**Saccharomyces cerevisiae TEM1 – Protein TEM1 [P38987]**

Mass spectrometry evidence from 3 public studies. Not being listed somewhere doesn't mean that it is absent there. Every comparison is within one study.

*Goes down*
tunicamycin (4 h) vs untreated — wild-type Saccharomyces cerevisiae cells grown in SCD medium — 2.4× (n=4)
Zeocin vs untreated, in wild-type cells — chromatin fraction of alpha-factor G1-arrested Saccharomyces cerevisiae cells — 1.3× (n=3)

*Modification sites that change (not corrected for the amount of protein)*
S231 phosphorylation (P38987): nitrogen starvation vs exponential growth, wild type — Saccharomyces cerevisiae wild-type cells grown in synthetic dextrose complete medium — 2.2× higher (n=6)
S232 phosphorylation (P38987): nitrogen starvation vs exponential growth, wild type — Saccharomyces cerevisiae wild-type cells grown in synthetic dextrose complete medium — 1.6× higher (n=6)
S235 phosphorylation (P38987): nitrogen starvation vs exponential growth, wild type — Saccharomyces cerevisiae wild-type cells grown in synthetic dextrose complete medium — 2× higher (n=6)
S236 phosphorylation (P38987): nitrogen starvation vs exponential growth, wild type — Saccharomyces cerevisiae wild-type cells grown in synthetic dextrose complete medium — 2.1× higher (n=6)
S240 phosphorylation (P38987): nitrogen starvation vs exponential growth, wild type — Saccharomyces cerevisiae wild-type cells grown in synthetic dextrose complete medium — 2.2× higher (n=6)